## CAF1-7 (Probable CCR4-associated factor 1 homolog 7), Arabidopsis thaliana [Q9SKZ2]

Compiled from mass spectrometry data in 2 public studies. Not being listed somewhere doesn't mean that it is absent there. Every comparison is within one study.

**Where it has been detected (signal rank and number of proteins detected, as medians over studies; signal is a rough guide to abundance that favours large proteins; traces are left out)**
* whole plant: #5600 of 8400 (2 studies, 4200 to 7000)

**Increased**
* nitrogen starvation vs control with nitrogen, in atg5 knockout [Arabidopsis thaliana plants]: 1.6-fold (n=4)
* nitrogen starvation vs control with nitrogen, in atg7 knockout [Arabidopsis thaliana plants]: 2.4-fold (n=4)
* nitrogen starvation vs control with nitrogen, in atg8 nine-gene mutant [Arabidopsis thaliana plants]: 2.3-fold (n=4)